== Coatomer alpha subunit, putative (PF3D7_0606700), Plasmodium falciparum ==

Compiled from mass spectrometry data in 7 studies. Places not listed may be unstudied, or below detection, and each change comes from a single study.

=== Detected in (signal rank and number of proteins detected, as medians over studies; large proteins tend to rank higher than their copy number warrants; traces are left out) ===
asexual blood stage (Plasmodium falciparum with Homo sapiens) | #670 of 5900 (1 study)
cultured cells | #560 of 3800 (2 studies, 530 to 600)
gametocytes | #780 of 4300 (1 study)
stage V gametocytes | #580 of 2300 (1 study)
cultured cells (Plasmodium falciparum with Homo sapiens) | #770 of 2500 (1 study)

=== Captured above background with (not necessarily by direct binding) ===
probe 1591 pull-down vs DMSO control, in probe pull-downs from saponin-freed Plasmodium falciparum 3D7 blood-stage parasites: quantified only in probe 1591 (n=3)
PfSAMS-GFP-BirA pull-down vs wild-type NF54 control pull-down, in streptavidin pull-downs from schizont-stage Plasmodium falciparum NF54 parasites cultured in human erythrocytes: 3.1-fold (n=3)